Neurospora crassa Protein transport protein SEC61 subunit alpha (sec-61)

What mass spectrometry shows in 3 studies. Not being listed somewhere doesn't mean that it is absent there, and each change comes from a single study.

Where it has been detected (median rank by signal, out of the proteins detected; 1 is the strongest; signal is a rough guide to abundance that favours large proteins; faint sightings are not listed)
- mycelium: #900 of 3600 (1 study)
- cultured cells: #880 of 3200 (2 studies, 510 to 1200)
- conidia: #1400 of 3600 (1 study)